## ANKRD17 Ankyrin repeat domain 17, Gallus gallus

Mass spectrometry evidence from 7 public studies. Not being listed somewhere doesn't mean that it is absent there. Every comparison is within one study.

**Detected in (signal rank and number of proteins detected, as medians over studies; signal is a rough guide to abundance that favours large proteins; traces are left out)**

* bursa of Fabricius (Gallus gallus with Reticuloendotheliosis virus)  no. 650 of 5600 (1 study)
* DT40 cells  no. 1900 of 5100 (2 studies, 1500 to 2300)
* midbrain  no. 3000 of 5800 (1 study)
* chondrogenic micromass culture  no. 3300 of 5900 (1 study)
* brain  no. 3500 of 6300 (1 study)

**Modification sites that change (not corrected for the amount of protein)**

* S2392 phosphorylation (A0A1D5PWZ8): chicken embryos (blastoderm); cold storage at 16 °C for 1 day vs fresh: 1.5-fold lower (n=3)
* S2392 phosphorylation (A0A1D5PWZ8): chicken embryos (blastoderm); diapause (cold storage at 16 °C for about a week) vs fresh: 1.6-fold lower (n=3)
* S2392 phosphorylation (A0A1D5PWZ8): chicken embryos (blastoderm); 4 h incubation at 37.8 °C vs diapause: 1.4-fold higher (n=3)